Rattus norvegicus Mta2 Metastasis associated 1 family, member 2

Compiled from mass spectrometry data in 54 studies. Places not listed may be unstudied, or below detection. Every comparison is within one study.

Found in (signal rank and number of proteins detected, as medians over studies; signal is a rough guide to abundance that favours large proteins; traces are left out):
  thymus [rank 480 of 3800 (1 study)]
  astrocytes [rank 540 of 3700 (1 study)]
  heart primordium [rank 860 of 7200 (1 study)]
  Sertoli cells [rank 740 of 4400 (1 study)]
  NR8383 cells [rank 920 of 6000 (1 study)]
  INS-1E cells [rank 960 of 6300 (2 studies, 790 to 1100)]
  primitive heart tube [rank 1100 of 7100 (1 study)]
  R28 cells [rank 910 of 4200 (1 study)]
  spermatocytes [rank 930 of 4300 (1 study)]
  atrial cardiomyocytes [rank 970 of 4400 (1 study)]
  INS-1 cells [rank 1100 of 5000 (1 study)]
  spermatids [rank 1000 of 4200 (1 study)]
  lung [rank 1500 of 7600 (2 studies, 1500 to 1600)]
  oligodendrocyte precursor cells [rank 1100 of 3400 (1 study)]
  RCS cells [rank 1200 of 3400 (1 study)]
  ovary [rank 1100 of 2400 (1 study)]
  kidney [rank 2200 of 7300 (3 studies, 1900 to 2800)]
  submandibular gland [rank 1800 of 4700 (1 study)]
  PC12 cells [rank 1600 of 3700 (2 studies, 1400 to 1800)]
  right atrium [rank 2000 of 5700 (1 study)]
  glomerulus [rank 2100 of 6200 (1 study)]
  cardiomyocyte-neuron co-culture [rank 1400 of 2500 (1 study)]
  left atrium [rank 2000 of 5600 (1 study)]
  cerebellum molecular layer [rank 2000 of 5100 (1 study)]
  bone marrow mesenchymal stromal cells [rank 2400 of 7300 (1 study)]
  cortical neurons [rank 1900 of 4700 (1 study)]
  cardiomyocytes [rank 1900 of 4800 (2 studies, 1200 to 2600)]
  cultured neuronal cells [rank 2200 of 6300 (1 study)]
  testis [rank 1800 of 4400 (2 studies, 1600 to 2100)]
  hippocampus [rank 2300 of 6800 (4 studies, 1400 to 4300)]
  left ventricle [rank 2100 of 5400 (1 study)]
  prostate [rank 1800 of 3900 (1 study)]
  right ventricle [rank 2200 of 5300 (1 study)]
  skeletal muscle [rank 1900 of 3400 (1 study)]
  spinal cord [rank 2700 of 6700 (2 studies, 2200 to 3300)]
  liver [rank 2200 of 4100 (5 studies, 1200 to 2800)]
  heart [rank 2500 of 5400 (4 studies, 1200 to 2900)]
  kidney tubules [rank 2700 of 5900 (1 study)]
  frontal cortex [rank 2700 of 5800 (2 studies, 2500 to 3000)]
  brain [rank 2800 of 6100 (2 studies, 2100 to 3600)]
  cerebellar white matter [rank 2600 of 4900 (1 study)]
  neurointermediate lobe of pituitary [rank 3300 of 7400 (2 studies, 2300 to 4400)]
  trigeminal ganglion [rank 2700 of 4800 (1 study)]
  nucleus accumbens [rank 3200 of 5900 (2 studies, 2400 to 3900)]

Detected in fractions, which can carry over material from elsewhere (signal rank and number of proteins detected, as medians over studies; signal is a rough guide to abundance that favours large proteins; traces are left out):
  INS-1E cells, nucleus [rank 350 of 9300 (1 study)]
  INS-1E cells, membranes [rank 880 of 9300 (1 study)]
  liver, microsomes [rank 1000 of 5400 (1 study)]
  L6 myoblasts, membranes [rank 1300 of 6200 (1 study)]

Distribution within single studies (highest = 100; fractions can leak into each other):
  microvascular fragment spheroids 100, angiotumoroids 72, tumor cell spheroids 37
  fractions of INS-1E cells: nucleus 100, membranes 19, whole 15, cytoplasm 2

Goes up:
  angiotumoroid (tumor cells plus microvascular fragments) vs tumor cell spheroid — angiotumoroids of primary rat breast tumor cells co-cultured with adipose-derived microvascular fragments in low-attachment culture vs spheroids of primary rat breast tumor cells grown in low-attachment culture — 1.9-fold (n=4)

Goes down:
  7-day myotubes vs undifferentiated myoblasts — membrane-enriched fraction of rat L6 myoblast cell line differentiated into myotubes — 1.4-fold (n=3)

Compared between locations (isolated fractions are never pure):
  cytoplasm vs total lysate — Rattus norvegicus INS-1E cells — 12-fold lower (n=3)
  nucleus vs total lysate — Rattus norvegicus INS-1E cells — 6.1-fold higher (n=3)